== LOC_Os03g09140 (Ras-related protein Rab-6A, putative, expressed) in Oryza sativa ==

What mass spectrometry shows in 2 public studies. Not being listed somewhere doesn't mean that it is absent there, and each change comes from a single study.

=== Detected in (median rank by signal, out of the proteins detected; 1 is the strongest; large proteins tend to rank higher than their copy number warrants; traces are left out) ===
- leaf (Oryza sativa with Magnaporthe oryzae)  rank 470 of 2300 (1 study)
- leaf  rank 760 of 5400 (2 studies, 700 to 820)
- seed  rank 860 of 6000 (1 study)